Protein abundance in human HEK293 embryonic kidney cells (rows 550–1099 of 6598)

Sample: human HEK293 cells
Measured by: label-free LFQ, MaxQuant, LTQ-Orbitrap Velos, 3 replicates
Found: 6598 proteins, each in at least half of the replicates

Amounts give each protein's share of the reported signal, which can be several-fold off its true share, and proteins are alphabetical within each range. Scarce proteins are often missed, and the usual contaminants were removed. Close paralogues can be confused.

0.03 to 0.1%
ACTR1A; ACTR3; ADAR; ADH5; ADI1; AGL; AIMP1; AIP; ALDH6A1; ALDH7A1; ANP32E; AP1M1; AP2B1; ARPC2; ATP1B3; ATP5F1C; ATP5PB; ATP6V1A; ATP6V1E1; BAZ1B.
BCAP31; BRIX1; CALU; CAPN2; CARS1; CCDC47; CDC37; CDK1; CEBPZ; CIRBP; CLINT1; CMPK1; CNOT1; COPB1; COPS2; COPS4; CSDE1; CSTB; CTR9; CUL2.
CUL4B; DBN1; DCTN1; DDAH1; DDOST; DDX18; DDX20; DDX39B; DDX42; DHX16; DHX29; DLAT; DNAJA2; DNAJC7; DPYSL2; DPYSL3; ECPAS; EEF1D; EIF1; EIF1AY.
EIF2AK2; EIF2S3/EIF2S3B; EIF3G; EIF3M; ELAVL1; ELOB; EPB41L3; EPHX1; ERP29; ESD; EXOSC10; FAM50A; FARSA; FARSB; FSCN1; FUBP1; FXR1; G3BP2; GAR1; GFPT1.
GLO1; GLOD4; GLRX3; GNL3; GOLGB1; GPD2; GPS1; GSPT1; GSR; GYS1; HADHB; HCFC1; HEATR1; HIBCH; HK2; HMGB2; HMGCS1; HNRNPAB; HNRNPLL; HNRNPUL1.
HSD17B4; HTATSF1; IGF2R; IPO7; ISYNA1; JPT1; KIFBP; KPNA2; KRT18; LETM1; LMAN2; LMNB2; LSM4; MACF1; MAGOH; MANF; MAP2K1; MAPK1; MAPRE1; METAP2.
MT-CO2; MTAP; MYBBP1A; MYDGF; MYL6; NACA; NAE1; NANS; NAP1L1; NAXE; NCKAP1; NCLN; NDUFA10; NDUFA5; NDUFA8; NDUFS1; NDUFS2; NDUFS3; NLE1; NUDT5.
NUMA1; NUP85; NUP93; OPA1; OXCT1; PBDC1; PBRM1; PCYOX1; PDCD6IP; PDHB; PGLS; PHF6; PITPNB; PLK1; PMPCA; PNP; PNPO; PNPT1; PPID; PPT1.
PRDX3; PRMT5; PRPF31; PRPF4; PRPF40A; PRPF6; PRPS1; PSMB3; PSMC1; PSMD12; PSMD8; PSME3; PTGES3; PWP2; RAB5C; RAD50; RANGAP1; RBM25; RBM3; RBM39.
RCC1; RCN1; RO60; RPAP3; RPF2; RPL10/RPL10L; RPL12; RPL18; RPL18A; RPL21; RPL22; RPL28; RPL31; RPL8; RPS10/RPS10P5; RPS16; RPS18; RPS28; SAMHD1; SAR1A.
SART3; SBDS; SEC23A; SEH1L; SEPTIN11; SEPTIN6; SF3B3; SFXN1; SH3GLB1; SLC25A13; SMARCC1; SMC2; SMC4; SMCHD1; SNRNP40; SNRPB; SNRPC; SNRPD2; SNRPF; SNX2.
SORD; SRP68; SRP9; SSBP1; SSR4; STMN1; STT3B; SUGT1; TAGLN2; TARDBP; TECR; TFAM; THOC2; THOC3; TIMM44; TLN1; TMED2; TMEM43; TOMM34; TOMM70.
TOP2A; TPM2; TPP2; TTLL12; TUBG1; TXNL1; UBA2; UBA6; UBE2M; UBR4; UROD; USO1; UTP20; VPS26A; VPS29; WDR3.

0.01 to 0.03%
ABCF1; ABHD10; ACACA; ACAD9; ACAT1; ACSL1; ACTL6A; AFG3L2; AKAP8L; AKR1A1; AKR7A2; ALDH1A2; ALDH2; ALDH9A1; ANXA11; AP3B1.
API5; AQR; ARMT1; ARPC5; ASCC3; ATG3; ATP5PD; ATP6V1B2; ATXN2L; BANF1; BCAS2; BCLAF1; BLMH; BLVRB; BMS1; BPNT1.
BZW1; BZW2; C7orf28A; CAB39; CALD1; CAPRIN1; CAPZA1; CASP3; CBS; CCAR1; CCAR2; CCDC50; CD2AP; CDK2; CHERP; CIAO1.
CKAP4; CLASP1; CLNS1A; CLUH; CMBL; COPS3; COPZ1; CORO1C; COX4I1; COX6C; COX7A2; CPNE3; CPSF1; CRKL; CRYZ; CTTN.
CYB5R3; CYC1; CYCS; CYFIP1; DAP3; DARS2; DBT; DDT/DDTL; DDX10; DDX19A; DDX23; DDX47; DDX6; DHX30; DNAJA3; DNAJB1.
DNAJC13; DNAJC8; DNM1L; DNM2; DRG1; EBNA1BP2; EIF2S2; EIF3J; EIF3K; EIF4B; EIF4G3; EIF5; EIF6; ELOC; EML4; ENSA.
EPB41L2; ERLIN2; ETFB; EXOC1; EXOC7; FAM98A; FDPS; FTH1; G6PD; GBE1; GEMIN5; GGH; GNA11; GNL2; GRB2; GRHPR.
GRWD1; GSTM3; GTF3C1; HNRNPH3; HSPA14; HSPE1; IDH2; IFT25; IGF2BP2; IK; IMPDH1; IPO4; KIF11; KPNA3; KRR1; KTN1.
LRRC40; LSM2; LTN1; LTV1; LYAR; LYPLA1; MAP4; MEMO1; MGST3; MIA3; MOB1A; MOV10; MPI; MRPL39; MRPL44; MRPS23.
MRPS34; MRPS5; MRPS7; MYO1D; NDUFS8; NDUFV1; NIFK; NNT; NOC4L; NOL11; NOP16; NUP133; OGA; OGFOD1; OSBP; PABPN1.
PAFAH1B1; PAPSS1; PAPSS2; PCK2; PDCD4; PDHA1; PDLIM1; PDLIM5; PDS5A; PDS5B; PFDN5; PFKL; PFKP; PGRMC1; PIN1; POGLUT3.
POLR2A; POP1; POR; PPIL4; PPP1R12A; PPP6R3; PRIM1; PRPF3; PRRC2A; PSIP1; PSMA2; PSMA3; PSMB5; PSMB7; PSMD10; PSMD4.
PTCD3; PTPA; PUM1; PWP1; RAB10; RAB8A; RAVER1; RDX; RIF1; RNF20; RNH1; ROCK2; RPL13; RPL14; RPL23; RPL27A.
RPL32; RPL34; RPL35A; RPL7L1; RPLP1; RPS14; RPS15A; RPS17; RPS20; RPS23; RPS24; RRM2; RRP12; SACM1L; SAMM50; SCP2.
SEC13; SEC23IP; SEC61B; SGTA; SH3GL1; SKIC3; SKIC8; SKP1; SLC16A1; SLC3A2; SLIRP; SLK; SMARCA4; SMS; SNRPD3; SNX9.
SOD2; SON; SRP14; SRP54; SRPK1; SRRM2; SRSF9; SUPT6H; SYNE2; TBCB; TBRG4; TES; THOP1; TIPRL; TMED5; TMPO.
TNPO3; TOR3A; TPM4; TRIM25; TRIM33; TRIO; TRRAP; TSR1; TUBGCP2; U2AF1; U2SURP; UBA3; UBE2K; UBE2O; UBE3C; UCHL3.
UGDH; UGP2; UMPS; UQCRC2; USP15; UTP14A; UTP15; UTP18; VBP1; VCL; VDAC3; WARS1; WDR36; WDR5; WDR75; WDR77.
WDR82; XPNPEP1; XRN2; YWHAG; YWHAH; ZMPSTE24.